# Metabolites in the matrix of isolated mouse skeletal muscle mitochondria at the start of vehicle incubation

Mitochondria were isolated from the skeletal muscle of female C57BL/6J mice, placed in buffer with ethanol vehicle and pelleted at time zero. The matrix contents were released by repeated freeze–thaw of the pellet, and the soluble material was collected and profiled by GC-MS.

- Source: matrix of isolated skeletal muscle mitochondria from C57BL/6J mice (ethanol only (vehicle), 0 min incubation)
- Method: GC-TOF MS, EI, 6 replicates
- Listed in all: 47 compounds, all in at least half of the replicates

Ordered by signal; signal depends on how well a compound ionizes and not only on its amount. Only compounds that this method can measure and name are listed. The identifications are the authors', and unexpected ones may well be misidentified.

- Lactic acid
- Stearic acid
- Glycine
- Pelargonic acid
- Succinic acid
- AMP
- Cholesterol
- Tyrosine
- Lauric acid
- Taurine
- Phenylalanine
- Isoleucine
- Palmitic acid
- Capric acid
- Inosine
- Lysine
- Glycolic acid
- 2-Hydroxyvaleric acid
- Serine
- Putrescine
- myo-Inositol
- Trehalose
- Heptadecanoic acid
- Arachidic acid
- Phosphoethanolamine
- Sucrose
- Citric acid
- Malic acid
- Glucose
- Tryptophan
- Glycerol 3-phosphate
- Ribulose 5-phosphate
- Myristic acid
- Ribose 5-phosphate
- Adipic acid
- Pentadecanoic acid
- Fructose
- 3-Hydroxybutyric acid
- Octadecanol
- Palmitoleic acid
- MG 18:0
- 1-Hexadecanol
- Ribose
- Elaidic acid
- 2-Oxoglutaric acid
- Oleic acid
- Linoleic acid

Besides phosphate and lactate, amino acids such as glycine, tyrosine and phenylalanine, as well as AMP and the nucleoside inosine, take a larger share of the signal in the matrix extract than in the surrounding buffer. The freeze–thaw supernatant is a crude fraction that can include intermembrane-space and some membrane-associated material. Peak heights are not directly comparable between compounds.